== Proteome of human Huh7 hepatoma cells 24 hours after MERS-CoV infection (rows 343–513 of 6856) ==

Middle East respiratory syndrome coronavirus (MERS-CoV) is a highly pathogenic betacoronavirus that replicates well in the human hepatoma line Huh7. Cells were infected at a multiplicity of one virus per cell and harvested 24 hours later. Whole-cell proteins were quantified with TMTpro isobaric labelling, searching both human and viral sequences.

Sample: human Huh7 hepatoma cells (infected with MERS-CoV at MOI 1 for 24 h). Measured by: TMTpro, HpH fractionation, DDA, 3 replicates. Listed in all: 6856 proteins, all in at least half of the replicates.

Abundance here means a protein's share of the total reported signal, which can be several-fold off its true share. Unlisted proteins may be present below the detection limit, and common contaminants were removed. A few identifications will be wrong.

{"Rank": 343, "Gene name": "ATP5PD", "Accession": "O75947", "Description": "ATP synthase peripheral stalk subunit d, mitochondrial", "Matched species": "Homo sapiens", "Abundance (%)": 0.053}
{"Rank": 344, "Gene name": "RPS7", "Accession": "P62081", "Description": "Small ribosomal subunit protein eS7", "Matched species": "Homo sapiens", "Abundance (%)": 0.053}
{"Rank": 345, "Gene name": "DYNC1LI1", "Accession": "Q9Y6G9", "Description": "Cytoplasmic dynein 1 light intermediate chain 1", "Matched species": "Homo sapiens", "Abundance (%)": 0.053}
{"Rank": 346, "Gene name": "GTPBP4", "Accession": "Q9BZE4", "Description": "GTP-binding protein 4", "Matched species": "Homo sapiens", "Abundance (%)": 0.053}
{"Rank": 347, "Gene name": "MYO1B", "Accession": "O43795", "Description": "Unconventional myosin-Ib", "Matched species": "Homo sapiens", "Abundance (%)": 0.053}
{"Rank": 348, "Gene name": "DHCR24", "Accession": "Q15392", "Description": "Delta(24)-sterol reductase", "Matched species": "Homo sapiens", "Abundance (%)": 0.053}
{"Rank": 349, "Gene name": "KHSRP", "Accession": "Q92945", "Description": "Far upstream element-binding protein 2", "Matched species": "Homo sapiens", "Abundance (%)": 0.053}
{"Rank": 350, "Gene name": "MYO18A", "Accession": "Q92614", "Description": "Unconventional myosin-XVIIIa", "Matched species": "Homo sapiens", "Abundance (%)": 0.053}
{"Rank": 351, "Gene name": "CCT7", "Accession": "Q99832", "Description": "T-complex protein 1 subunit eta", "Matched species": "Homo sapiens", "Abundance (%)": 0.053}
{"Rank": 352, "Gene name": "RUVBL2", "Accession": "Q9Y230", "Description": "RuvB-like 2", "Matched species": "Homo sapiens", "Abundance (%)": 0.052}
{"Rank": 353, "Gene name": "TECR", "Accession": "Q9NZ01", "Description": "Very-long-chain enoyl-CoA reductase", "Matched species": "Homo sapiens", "Abundance (%)": 0.052}
{"Rank": 354, "Gene name": "RPS16", "Accession": "P62249", "Description": "Small ribosomal subunit protein uS9", "Matched species": "Homo sapiens", "Abundance (%)": 0.052}
{"Rank": 355, "Gene name": "PPA2", "Accession": "Q9H2U2", "Description": "Inorganic pyrophosphatase 2, mitochondrial", "Matched species": "Homo sapiens", "Abundance (%)": 0.051}
{"Rank": 356, "Gene name": "COPG1", "Accession": "Q9Y678", "Description": "Coatomer subunit gamma-1", "Matched species": "Homo sapiens", "Abundance (%)": 0.051}
{"Rank": 357, "Gene name": "RPS25", "Accession": "P62851", "Description": "Small ribosomal subunit protein eS25", "Matched species": "Homo sapiens", "Abundance (%)": 0.051}
{"Rank": 358, "Gene name": "MCM2", "Accession": "P49736", "Description": "DNA replication licensing factor MCM2", "Matched species": "Homo sapiens", "Abundance (%)": 0.051}
{"Rank": 359, "Gene name": "CPT2", "Accession": "P23786", "Description": "Carnitine O-palmitoyltransferase 2, mitochondrial", "Matched species": "Homo sapiens", "Abundance (%)": 0.051}
{"Rank": 360, "Gene name": "TXNDC5", "Accession": "Q8NBS9", "Description": "Thioredoxin domain-containing protein 5", "Matched species": "Homo sapiens", "Abundance (%)": 0.051}
{"Rank": 361, "Gene name": "MDN1", "Accession": "Q9NU22", "Description": "Midasin", "Matched species": "Homo sapiens", "Abundance (%)": 0.051}
{"Rank": 362, "Gene name": "SF3A1", "Accession": "Q15459", "Description": "Splicing factor 3A subunit 1", "Matched species": "Homo sapiens", "Abundance (%)": 0.051}
{"Rank": 363, "Gene name": "MCM5", "Accession": "P33992", "Description": "DNA replication licensing factor MCM5", "Matched species": "Homo sapiens", "Abundance (%)": 0.051}
{"Rank": 364, "Gene name": "EIF4B", "Accession": "P23588", "Description": "Eukaryotic translation initiation factor 4B", "Matched species": "Homo sapiens", "Abundance (%)": 0.051}
{"Rank": 365, "Gene name": "FBL", "Accession": "P22087", "Description": "rRNA 2'-O-methyltransferase fibrillarin", "Matched species": "Homo sapiens", "Abundance (%)": 0.051}
{"Rank": 366, "Gene name": "PGAM1", "Accession": "P18669", "Description": "Phosphoglycerate mutase 1", "Matched species": "Homo sapiens", "Abundance (%)": 0.051}
{"Rank": 367, "Gene name": "CSDE1", "Accession": "O75534", "Description": "Cold shock domain-containing protein E1", "Matched species": "Homo sapiens", "Abundance (%)": 0.051}
{"Rank": 368, "Gene name": "DDOST", "Accession": "P39656", "Description": "Dolichyl-diphosphooligosaccharide--protein glycosyltransferase 48 kDa subunit", "Matched species": "Homo sapiens", "Abundance (%)": 0.05}
{"Rank": 369, "Gene name": "PRPF6", "Accession": "O94906", "Description": "Pre-mRNA-processing factor 6", "Matched species": "Homo sapiens", "Abundance (%)": 0.05}
{"Rank": 370, "Gene name": "LARS1", "Accession": "Q9P2J5", "Description": "Leucine--tRNA ligase, cytoplasmic", "Matched species": "Homo sapiens", "Abundance (%)": 0.05}
{"Rank": 371, "Gene name": "GTF2I", "Accession": "P78347", "Description": "General transcription factor II-I", "Matched species": "Homo sapiens", "Abundance (%)": 0.05}
{"Rank": 372, "Gene name": "PGM1", "Accession": "P36871", "Description": "Phosphoglucomutase-1", "Matched species": "Homo sapiens", "Abundance (%)": 0.05}
{"Rank": 373, "Gene name": "FEN1", "Accession": "P39748", "Description": "Flap endonuclease 1", "Matched species": "Homo sapiens", "Abundance (%)": 0.05}
{"Rank": 374, "Gene name": "PGD", "Accession": "P52209", "Description": "6-phosphogluconate dehydrogenase, decarboxylating", "Matched species": "Homo sapiens", "Abundance (%)": 0.05}
{"Rank": 375, "Gene name": "MCM6", "Accession": "Q14566", "Description": "DNA replication licensing factor MCM6", "Matched species": "Homo sapiens", "Abundance (%)": 0.05}
{"Rank": 376, "Gene name": "TIMM44", "Accession": "O43615", "Description": "Mitochondrial import inner membrane translocase subunit TIM44", "Matched species": "Homo sapiens", "Abundance (%)": 0.05}
{"Rank": 377, "Gene name": "STRAP", "Accession": "Q9Y3F4", "Description": "Serine-threonine kinase receptor-associated protein", "Matched species": "Homo sapiens", "Abundance (%)": 0.05}
{"Rank": 378, "Gene name": "PUF60", "Accession": "Q9UHX1", "Description": "Poly(U)-binding-splicing factor PUF60", "Matched species": "Homo sapiens", "Abundance (%)": 0.05}
{"Rank": 379, "Gene name": "PRDX4", "Accession": "Q13162", "Description": "Peroxiredoxin-4", "Matched species": "Homo sapiens", "Abundance (%)": 0.05}
{"Rank": 380, "Gene name": "ARHGAP5", "Accession": "Q13017", "Description": "Rho GTPase-activating protein 5", "Matched species": "Homo sapiens", "Abundance (%)": 0.05}
{"Rank": 381, "Gene name": "KIF5B", "Accession": "P33176", "Description": "Kinesin-1 heavy chain", "Matched species": "Homo sapiens", "Abundance (%)": 0.05}
{"Rank": 382, "Gene name": "PA2G4", "Accession": "Q9UQ80", "Description": "Proliferation-associated protein 2G4", "Matched species": "Homo sapiens", "Abundance (%)": 0.05}
{"Rank": 383, "Gene name": "DDX18", "Accession": "Q9NVP1", "Description": "ATP-dependent RNA helicase DDX18", "Matched species": "Homo sapiens", "Abundance (%)": 0.049}
{"Rank": 384, "Gene name": "SUPT16H", "Accession": "Q9Y5B9", "Description": "FACT complex subunit SPT16", "Matched species": "Homo sapiens", "Abundance (%)": 0.049}
{"Rank": 385, "Gene name": "ATP5F1C", "Accession": "P36542", "Description": "ATP synthase F(1) complex subunit gamma, mitochondrial", "Matched species": "Homo sapiens", "Abundance (%)": 0.049}
{"Rank": 386, "Gene name": "LMAN1", "Accession": "P49257", "Description": "Protein ERGIC-53", "Matched species": "Homo sapiens", "Abundance (%)": 0.049}
{"Rank": 387, "Gene name": "CHCHD3", "Accession": "Q9NX63", "Description": "MICOS complex subunit MIC19", "Matched species": "Homo sapiens", "Abundance (%)": 0.049}
{"Rank": 388, "Gene name": "EIF4G2", "Accession": "P78344", "Description": "Eukaryotic translation initiation factor 4 gamma 2", "Matched species": "Homo sapiens", "Abundance (%)": 0.049}
{"Rank": 389, "Gene name": "SEC63", "Accession": "Q9UGP8", "Description": "Translocation protein SEC63 homolog", "Matched species": "Homo sapiens", "Abundance (%)": 0.049}
{"Rank": 390, "Gene name": "ABCF1", "Accession": "Q8NE71", "Description": "ATP-binding cassette sub-family F member 1", "Matched species": "Homo sapiens", "Abundance (%)": 0.049}
{"Rank": 391, "Gene name": "GFPT1", "Accession": "Q06210", "Description": "Glutamine--fructose-6-phosphate aminotransferase [isomerizing] 1", "Matched species": "Homo sapiens", "Abundance (%)": 0.049}
{"Rank": 392, "Gene name": "SRSF9", "Accession": "Q13242", "Description": "Serine/arginine-rich splicing factor 9", "Matched species": "Homo sapiens", "Abundance (%)": 0.049}
{"Rank": 393, "Gene name": "MCM4", "Accession": "P33991", "Description": "DNA replication licensing factor MCM4", "Matched species": "Homo sapiens", "Abundance (%)": 0.048}
{"Rank": 394, "Gene name": "SYNCRIP", "Accession": "O60506", "Description": "Heterogeneous nuclear ribonucleoprotein Q", "Matched species": "Homo sapiens", "Abundance (%)": 0.048}
{"Rank": 395, "Gene name": "HDGF", "Accession": "P51858", "Description": "Hepatoma-derived growth factor", "Matched species": "Homo sapiens", "Abundance (%)": 0.048}
{"Rank": 396, "Gene name": "SSB", "Accession": "P05455", "Description": "Lupus La protein", "Matched species": "Homo sapiens", "Abundance (%)": 0.048}
{"Rank": 397, "Gene name": "SLC3A2", "Accession": "P08195", "Description": "Amino acid transporter heavy chain SLC3A2", "Matched species": "Homo sapiens", "Abundance (%)": 0.048}
{"Rank": 398, "Gene name": "DDX27", "Accession": "Q96GQ7", "Description": "Probable ATP-dependent RNA helicase DDX27", "Matched species": "Homo sapiens", "Abundance (%)": 0.048}
{"Rank": 399, "Gene name": "MACF1", "Accession": "Q9UPN3", "Description": "Microtubule-actin cross-linking factor 1, isoforms 1/2/3/4/5", "Matched species": "Homo sapiens", "Abundance (%)": 0.048}
{"Rank": 400, "Gene name": "WDR1", "Accession": "O75083", "Description": "WD repeat-containing protein 1", "Matched species": "Homo sapiens", "Abundance (%)": 0.048}
{"Rank": 401, "Gene name": "DDX17", "Accession": "Q92841", "Description": "Probable ATP-dependent RNA helicase DDX17", "Matched species": "Homo sapiens", "Abundance (%)": 0.048}
{"Rank": 402, "Gene name": "ATXN2L", "Accession": "Q8WWM7", "Description": "Ataxin-2-like protein", "Matched species": "Homo sapiens", "Abundance (%)": 0.048}
{"Rank": 403, "Gene name": "EIF2S3", "Accession": "P41091", "Description": "Eukaryotic translation initiation factor 2 subunit 3", "Matched species": "Homo sapiens", "Abundance (%)": 0.048}
{"Rank": 404, "Gene name": "NOP58", "Accession": "Q9Y2X3", "Description": "Nucleolar protein 58", "Matched species": "Homo sapiens", "Abundance (%)": 0.047}
{"Rank": 405, "Gene name": "EBNA1BP2", "Accession": "Q99848", "Description": "Probable rRNA-processing protein EBP2", "Matched species": "Homo sapiens", "Abundance (%)": 0.047}
{"Rank": 406, "Gene name": "PCNA", "Accession": "P12004", "Description": "Proliferating cell nuclear antigen", "Matched species": "Homo sapiens", "Abundance (%)": 0.047}
{"Rank": 407, "Gene name": "ns3b", "Accession": "R9UMC1", "Description": "NS3b protein", "Matched species": "Middle East respiratory syndrome-related coronavirus", "Abundance (%)": 0.047}
{"Rank": 408, "Gene name": "HMGA2", "Accession": "P52926", "Description": "High mobility group protein HMGI-C", "Matched species": "Homo sapiens", "Abundance (%)": 0.047}
{"Rank": 409, "Gene name": "SMC4", "Accession": "Q9NTJ3", "Description": "Structural maintenance of chromosomes protein 4", "Matched species": "Homo sapiens", "Abundance (%)": 0.047}
{"Rank": 410, "Gene name": "FLNC", "Accession": "Q14315", "Description": "Filamin-C", "Matched species": "Homo sapiens", "Abundance (%)": 0.047}
{"Rank": 411, "Gene name": "HEATR1", "Accession": "Q9H583", "Description": "HEAT repeat-containing protein 1", "Matched species": "Homo sapiens", "Abundance (%)": 0.047}
{"Rank": 412, "Gene name": "CPD", "Accession": "O75976", "Description": "Carboxypeptidase D", "Matched species": "Homo sapiens", "Abundance (%)": 0.047}
{"Rank": 413, "Gene name": "RPL30", "Accession": "P62888", "Description": "Large ribosomal subunit protein eL30", "Matched species": "Homo sapiens", "Abundance (%)": 0.047}
{"Rank": 414, "Gene name": "STOML2", "Accession": "Q9UJZ1", "Description": "Stomatin-like protein 2, mitochondrial", "Matched species": "Homo sapiens", "Abundance (%)": 0.047}
{"Rank": 415, "Gene name": "ARID3A", "Accession": "Q99856", "Description": "AT-rich interactive domain-containing protein 3A", "Matched species": "Homo sapiens", "Abundance (%)": 0.047}
{"Rank": 416, "Gene name": "HSDL2", "Accession": "Q6YN16", "Description": "Hydroxysteroid dehydrogenase-like protein 2", "Matched species": "Homo sapiens", "Abundance (%)": 0.047}
{"Rank": 417, "Gene name": "SAFB", "Accession": "Q15424", "Description": "Scaffold attachment factor B1", "Matched species": "Homo sapiens", "Abundance (%)": 0.047}
{"Rank": 418, "Gene name": "ATP5PO", "Accession": "P48047", "Description": "ATP synthase peripheral stalk subunit OSCP, mitochondrial", "Matched species": "Homo sapiens", "Abundance (%)": 0.047}
{"Rank": 419, "Gene name": "ECH1", "Accession": "Q13011", "Description": "Delta(3,5)-Delta(2,4)-dienoyl-CoA isomerase, mitochondrial", "Matched species": "Homo sapiens", "Abundance (%)": 0.047}
{"Rank": 420, "Gene name": "ASPH", "Accession": "Q12797", "Description": "Aspartyl/asparaginyl beta-hydroxylase", "Matched species": "Homo sapiens", "Abundance (%)": 0.046}
{"Rank": 421, "Gene name": "GLUD1", "Accession": "P00367", "Description": "Glutamate dehydrogenase 1, mitochondrial", "Matched species": "Homo sapiens", "Abundance (%)": 0.046}
{"Rank": 422, "Gene name": "UQCRC1", "Accession": "P31930", "Description": "Cytochrome b-c1 complex subunit 1, mitochondrial", "Matched species": "Homo sapiens", "Abundance (%)": 0.046}
{"Rank": 423, "Gene name": "ESYT1", "Accession": "Q9BSJ8", "Description": "Extended synaptotagmin-1", "Matched species": "Homo sapiens", "Abundance (%)": 0.046}
{"Rank": 424, "Gene name": "PRDX2", "Accession": "P32119", "Description": "Peroxiredoxin-2", "Matched species": "Homo sapiens", "Abundance (%)": 0.046}
{"Rank": 425, "Gene name": "SUCLG1", "Accession": "P53597", "Description": "Succinate--CoA ligase [ADP/GDP-forming] subunit alpha, mitochondrial", "Matched species": "Homo sapiens", "Abundance (%)": 0.046}
{"Rank": 426, "Gene name": "RARS1", "Accession": "P54136", "Description": "Arginine--tRNA ligase, cytoplasmic", "Matched species": "Homo sapiens", "Abundance (%)": 0.046}
{"Rank": 427, "Gene name": "BCAP31", "Accession": "P51572", "Description": "B-cell receptor-associated protein 31", "Matched species": "Homo sapiens", "Abundance (%)": 0.046}
{"Rank": 428, "Gene name": "CGN", "Accession": "Q9P2M7", "Description": "Cingulin", "Matched species": "Homo sapiens", "Abundance (%)": 0.046}
{"Rank": 429, "Gene name": "RPL36", "Accession": "Q9Y3U8", "Description": "Large ribosomal subunit protein eL36", "Matched species": "Homo sapiens", "Abundance (%)": 0.046}
{"Rank": 430, "Gene name": "ACAT1", "Accession": "P24752", "Description": "Acetyl-CoA acetyltransferase, mitochondrial", "Matched species": "Homo sapiens", "Abundance (%)": 0.046}
{"Rank": 431, "Gene name": "PSMD3", "Accession": "O43242", "Description": "26S proteasome non-ATPase regulatory subunit 3", "Matched species": "Homo sapiens", "Abundance (%)": 0.046}
{"Rank": 432, "Gene name": "RBMX", "Accession": "P38159", "Description": "RNA-binding motif protein, X chromosome", "Matched species": "Homo sapiens", "Abundance (%)": 0.046}
{"Rank": 433, "Gene name": "DARS1", "Accession": "P14868", "Description": "Aspartate--tRNA ligase, cytoplasmic", "Matched species": "Homo sapiens", "Abundance (%)": 0.046}
{"Rank": 434, "Gene name": "CORO1C", "Accession": "Q9ULV4", "Description": "Coronin-1C", "Matched species": "Homo sapiens", "Abundance (%)": 0.046}
{"Rank": 435, "Gene name": "ANXA4", "Accession": "P09525", "Description": "Annexin A4", "Matched species": "Homo sapiens", "Abundance (%)": 0.045}
{"Rank": 436, "Gene name": "GRPEL1", "Accession": "Q9HAV7", "Description": "GrpE protein homolog 1, mitochondrial", "Matched species": "Homo sapiens", "Abundance (%)": 0.045}
{"Rank": 437, "Gene name": "TMEM109", "Accession": "Q9BVC6", "Description": "Voltage-gated monoatomic cation channel TMEM109", "Matched species": "Homo sapiens", "Abundance (%)": 0.045}
{"Rank": 438, "Gene name": "AHCTF1", "Accession": "Q8WYP5", "Description": "Protein ELYS", "Matched species": "Homo sapiens", "Abundance (%)": 0.045}
{"Rank": 439, "Gene name": "P3H1", "Accession": "Q32P28", "Description": "Prolyl 3-hydroxylase 1", "Matched species": "Homo sapiens", "Abundance (%)": 0.045}
{"Rank": 440, "Gene name": "RPL10", "Accession": "P27635", "Description": "Large ribosomal subunit protein uL16", "Matched species": "Homo sapiens", "Abundance (%)": 0.045}
{"Rank": 441, "Gene name": "NUP214", "Accession": "P35658", "Description": "Nuclear pore complex protein Nup214", "Matched species": "Homo sapiens", "Abundance (%)": 0.045}
{"Rank": 442, "Gene name": "ACTN1", "Accession": "P12814", "Description": "Alpha-actinin-1", "Matched species": "Homo sapiens", "Abundance (%)": 0.045}
{"Rank": 443, "Gene name": "H2AC20", "Accession": "Q16777", "Description": "Histone H2A type 2-C", "Matched species": "Homo sapiens", "Abundance (%)": 0.045}
{"Rank": 444, "Gene name": "PRPF40A", "Accession": "O75400", "Description": "Pre-mRNA-processing factor 40 homolog A", "Matched species": "Homo sapiens", "Abundance (%)": 0.045}
{"Rank": 445, "Gene name": "MYH14", "Accession": "Q7Z406", "Description": "Myosin-14", "Matched species": "Homo sapiens", "Abundance (%)": 0.045}
{"Rank": 446, "Gene name": "NSF", "Accession": "P46459", "Description": "Vesicle-fusing ATPase", "Matched species": "Homo sapiens", "Abundance (%)": 0.045}
{"Rank": 447, "Gene name": "ANXA5", "Accession": "P08758", "Description": "Annexin A5", "Matched species": "Homo sapiens", "Abundance (%)": 0.044}
{"Rank": 448, "Gene name": "SMCHD1", "Accession": "A6NHR9", "Description": "Structural maintenance of chromosomes flexible hinge domain-containing protein 1", "Matched species": "Homo sapiens", "Abundance (%)": 0.044}
{"Rank": 449, "Gene name": "LARP1", "Accession": "Q6PKG0", "Description": "La-related protein 1", "Matched species": "Homo sapiens", "Abundance (%)": 0.044}
{"Rank": 450, "Gene name": "NPEPPS", "Accession": "P55786", "Description": "Puromycin-sensitive aminopeptidase", "Matched species": "Homo sapiens", "Abundance (%)": 0.044}
{"Rank": 451, "Gene name": "TMPO", "Accession": "P42166", "Description": "Lamina-associated polypeptide 2, isoform alpha", "Matched species": "Homo sapiens", "Abundance (%)": 0.044}
{"Rank": 452, "Gene name": "RAN", "Accession": "P62826", "Description": "GTP-binding nuclear protein Ran", "Matched species": "Homo sapiens", "Abundance (%)": 0.044}
{"Rank": 453, "Gene name": "MDH1", "Accession": "P40925", "Description": "Malate dehydrogenase, cytoplasmic", "Matched species": "Homo sapiens", "Abundance (%)": 0.044}
{"Rank": 454, "Gene name": "UBR4", "Accession": "Q5T4S7", "Description": "E3 ubiquitin-protein ligase UBR4", "Matched species": "Homo sapiens", "Abundance (%)": 0.044}
{"Rank": 455, "Gene name": "RPL27A", "Accession": "P46776", "Description": "Large ribosomal subunit protein uL15", "Matched species": "Homo sapiens", "Abundance (%)": 0.044}
{"Rank": 456, "Gene name": "CACYBP", "Accession": "Q9HB71", "Description": "Calcyclin-binding protein", "Matched species": "Homo sapiens", "Abundance (%)": 0.044}
{"Rank": 457, "Gene name": "YWHAZ", "Accession": "P63104", "Description": "14-3-3 protein zeta/delta", "Matched species": "Homo sapiens", "Abundance (%)": 0.044}
{"Rank": 458, "Gene name": "SUCLG2", "Accession": "Q96I99", "Description": "Succinate--CoA ligase [GDP-forming] subunit beta, mitochondrial", "Matched species": "Homo sapiens", "Abundance (%)": 0.044}
{"Rank": 459, "Gene name": "PSMC3", "Accession": "P17980", "Description": "26S proteasome regulatory subunit 6A", "Matched species": "Homo sapiens", "Abundance (%)": 0.044}
{"Rank": 460, "Gene name": "RPL27", "Accession": "P61353", "Description": "Large ribosomal subunit protein eL27", "Matched species": "Homo sapiens", "Abundance (%)": 0.044}
{"Rank": 461, "Gene name": "NASP", "Accession": "P49321", "Description": "Nuclear autoantigenic sperm protein", "Matched species": "Homo sapiens", "Abundance (%)": 0.043}
{"Rank": 462, "Gene name": "NUP155", "Accession": "O75694", "Description": "Nuclear pore complex protein Nup155", "Matched species": "Homo sapiens", "Abundance (%)": 0.043}
{"Rank": 463, "Gene name": "PRRC2C", "Accession": "Q9Y520", "Description": "Protein PRRC2C", "Matched species": "Homo sapiens", "Abundance (%)": 0.043}
{"Rank": 464, "Gene name": "RUVBL1", "Accession": "Q9Y265", "Description": "RuvB-like 1", "Matched species": "Homo sapiens", "Abundance (%)": 0.043}
{"Rank": 465, "Gene name": "TPT1", "Accession": "P13693", "Description": "Translationally-controlled tumor protein", "Matched species": "Homo sapiens", "Abundance (%)": 0.043}
{"Rank": 466, "Gene name": "ICAM1", "Accession": "P05362", "Description": "Intercellular adhesion molecule 1", "Matched species": "Homo sapiens", "Abundance (%)": 0.043}
{"Rank": 467, "Gene name": "SDF4", "Accession": "Q9BRK5", "Description": "45 kDa calcium-binding protein", "Matched species": "Homo sapiens", "Abundance (%)": 0.043}
{"Rank": 468, "Gene name": "PNPT1", "Accession": "Q8TCS8", "Description": "Polyribonucleotide nucleotidyltransferase 1, mitochondrial", "Matched species": "Homo sapiens", "Abundance (%)": 0.043}
{"Rank": 469, "Gene name": "TCERG1", "Accession": "O14776", "Description": "Transcription elongation regulator 1", "Matched species": "Homo sapiens", "Abundance (%)": 0.043}
{"Rank": 470, "Gene name": "RPS8", "Accession": "P62241", "Description": "Small ribosomal subunit protein eS8", "Matched species": "Homo sapiens", "Abundance (%)": 0.043}
{"Rank": 471, "Gene name": "UGDH", "Accession": "O60701", "Description": "UDP-glucose 6-dehydrogenase", "Matched species": "Homo sapiens", "Abundance (%)": 0.043}
{"Rank": 472, "Gene name": "CKB", "Accession": "P12277", "Description": "Creatine kinase B-type", "Matched species": "Homo sapiens", "Abundance (%)": 0.043}
{"Rank": 473, "Gene name": "PITRM1", "Accession": "Q5JRX3", "Description": "Presequence protease, mitochondrial", "Matched species": "Homo sapiens", "Abundance (%)": 0.043}
{"Rank": 474, "Gene name": "FADS2", "Accession": "O95864", "Description": "Acyl-CoA 6-desaturase", "Matched species": "Homo sapiens", "Abundance (%)": 0.043}
{"Rank": 475, "Gene name": "STT3B", "Accession": "Q8TCJ2", "Description": "Dolichyl-diphosphooligosaccharide--protein glycosyltransferase subunit STT3B", "Matched species": "Homo sapiens", "Abundance (%)": 0.043}
{"Rank": 476, "Gene name": "XPO1", "Accession": "O14980", "Description": "Exportin-1", "Matched species": "Homo sapiens", "Abundance (%)": 0.042}
{"Rank": 477, "Gene name": "PFKM", "Accession": "P08237", "Description": "ATP-dependent 6-phosphofructokinase, muscle type", "Matched species": "Homo sapiens", "Abundance (%)": 0.042}
{"Rank": 478, "Gene name": "VWA8", "Accession": "A3KMH1", "Description": "von Willebrand factor A domain-containing protein 8", "Matched species": "Homo sapiens", "Abundance (%)": 0.042}
{"Rank": 479, "Gene name": "SRP72", "Accession": "O76094", "Description": "Signal recognition particle subunit SRP72", "Matched species": "Homo sapiens", "Abundance (%)": 0.042}
{"Rank": 480, "Gene name": "CTTN", "Accession": "Q14247", "Description": "Src substrate cortactin", "Matched species": "Homo sapiens", "Abundance (%)": 0.042}
{"Rank": 481, "Gene name": "FABP1", "Accession": "P07148", "Description": "Fatty acid-binding protein, liver", "Matched species": "Homo sapiens", "Abundance (%)": 0.042}
{"Rank": 482, "Gene name": "RANBP1", "Accession": "P43487", "Description": "Ran-specific GTPase-activating protein", "Matched species": "Homo sapiens", "Abundance (%)": 0.042}
{"Rank": 483, "Gene name": "EIF2S1", "Accession": "P05198", "Description": "Eukaryotic translation initiation factor 2 subunit 1", "Matched species": "Homo sapiens", "Abundance (%)": 0.042}
{"Rank": 484, "Gene name": "CNOT1", "Accession": "A5YKK6", "Description": "CCR4-NOT transcription complex subunit 1", "Matched species": "Homo sapiens", "Abundance (%)": 0.042}
{"Rank": 485, "Gene name": "PARK7", "Accession": "Q99497", "Description": "Parkinson disease protein 7", "Matched species": "Homo sapiens", "Abundance (%)": 0.042}
{"Rank": 486, "Gene name": "UTP20", "Accession": "O75691", "Description": "Small subunit processome component 20 homolog", "Matched species": "Homo sapiens", "Abundance (%)": 0.042}
{"Rank": 487, "Gene name": "PLOD2", "Accession": "O00469", "Description": "Procollagen-lysine,2-oxoglutarate 5-dioxygenase 2", "Matched species": "Homo sapiens", "Abundance (%)": 0.042}
{"Rank": 488, "Gene name": "RTCB", "Accession": "Q9Y3I0", "Description": "RNA-splicing ligase RtcB homolog", "Matched species": "Homo sapiens", "Abundance (%)": 0.042}
{"Rank": 489, "Gene name": "SCFD1", "Accession": "Q8WVM8", "Description": "Sec1 family domain-containing protein 1", "Matched species": "Homo sapiens", "Abundance (%)": 0.042}
{"Rank": 490, "Gene name": "MARS1", "Accession": "P56192", "Description": "Methionine--tRNA ligase, cytoplasmic", "Matched species": "Homo sapiens", "Abundance (%)": 0.041}
{"Rank": 491, "Gene name": "GLDC", "Accession": "P23378", "Description": "Glycine dehydrogenase (decarboxylating), mitochondrial", "Matched species": "Homo sapiens", "Abundance (%)": 0.041}
{"Rank": 492, "Gene name": "ATP5PB", "Accession": "P24539", "Description": "ATP synthase peripheral stalk subunit b, mitochondrial", "Matched species": "Homo sapiens", "Abundance (%)": 0.041}
{"Rank": 493, "Gene name": "PSMC1", "Accession": "P62191", "Description": "26S proteasome regulatory subunit 4", "Matched species": "Homo sapiens", "Abundance (%)": 0.041}
{"Rank": 494, "Gene name": "EPPK1", "Accession": "P58107", "Description": "Epiplakin", "Matched species": "Homo sapiens", "Abundance (%)": 0.041}
{"Rank": 495, "Gene name": "KHDRBS1", "Accession": "Q07666", "Description": "KH domain-containing, RNA-binding, signal transduction-associated protein 1", "Matched species": "Homo sapiens", "Abundance (%)": 0.041}
{"Rank": 496, "Gene name": "RRP12", "Accession": "Q5JTH9", "Description": "RRP12-like protein", "Matched species": "Homo sapiens", "Abundance (%)": 0.041}
{"Rank": 497, "Gene name": "ACAD9", "Accession": "Q9H845", "Description": "Complex I assembly factor ACAD9, mitochondrial", "Matched species": "Homo sapiens", "Abundance (%)": 0.041}
{"Rank": 498, "Gene name": "RAD50", "Accession": "Q92878", "Description": "DNA repair protein RAD50", "Matched species": "Homo sapiens", "Abundance (%)": 0.041}
{"Rank": 499, "Gene name": "SUPT6H", "Accession": "Q7KZ85", "Description": "Transcription elongation factor SPT6", "Matched species": "Homo sapiens", "Abundance (%)": 0.041}
{"Rank": 500, "Gene name": "DPP3", "Accession": "Q9NY33", "Description": "Dipeptidyl peptidase 3", "Matched species": "Homo sapiens", "Abundance (%)": 0.041}
{"Rank": 501, "Gene name": "EPHX1", "Accession": "P07099", "Description": "Epoxide hydrolase 1", "Matched species": "Homo sapiens", "Abundance (%)": 0.041}
{"Rank": 502, "Gene name": "RPS28", "Accession": "P62857", "Description": "Small ribosomal subunit protein eS28", "Matched species": "Homo sapiens", "Abundance (%)": 0.041}
{"Rank": 503, "Gene name": "PRPF19", "Accession": "Q9UMS4", "Description": "Pre-mRNA-processing factor 19", "Matched species": "Homo sapiens", "Abundance (%)": 0.041}
{"Rank": 504, "Gene name": "EIF3C", "Accession": "Q99613", "Description": "Eukaryotic translation initiation factor 3 subunit C", "Matched species": "Homo sapiens", "Abundance (%)": 0.041}
{"Rank": 505, "Gene name": "SLC25A13", "Accession": "Q9UJS0", "Description": "Electrogenic aspartate/glutamate antiporter SLC25A13, mitochondrial", "Matched species": "Homo sapiens", "Abundance (%)": 0.041}
{"Rank": 506, "Gene name": "EEF1B2", "Accession": "P24534", "Description": "Elongation factor 1-beta", "Matched species": "Homo sapiens", "Abundance (%)": 0.04}
{"Rank": 507, "Gene name": "SUB1", "Accession": "P53999", "Description": "Activated RNA polymerase II transcriptional coactivator p15", "Matched species": "Homo sapiens", "Abundance (%)": 0.04}
{"Rank": 508, "Gene name": "TFAM", "Accession": "Q00059", "Description": "Transcription factor A, mitochondrial", "Matched species": "Homo sapiens", "Abundance (%)": 0.04}
{"Rank": 509, "Gene name": "PMPCA", "Accession": "Q10713", "Description": "Mitochondrial-processing peptidase subunit alpha", "Matched species": "Homo sapiens", "Abundance (%)": 0.04}
{"Rank": 510, "Gene name": "IKBIP", "Accession": "Q70UQ0", "Description": "Inhibitor of nuclear factor kappa-B kinase-interacting protein", "Matched species": "Homo sapiens", "Abundance (%)": 0.04}
{"Rank": 511, "Gene name": "CBX5", "Accession": "P45973", "Description": "Chromobox protein homolog 5", "Matched species": "Homo sapiens", "Abundance (%)": 0.04}
{"Rank": 512, "Gene name": "MAN2A1", "Accession": "Q16706", "Description": "Alpha-mannosidase 2", "Matched species": "Homo sapiens", "Abundance (%)": 0.04}
{"Rank": 513, "Gene name": "SSRP1", "Accession": "Q08945", "Description": "FACT complex subunit SSRP1", "Matched species": "Homo sapiens", "Abundance (%)": 0.04}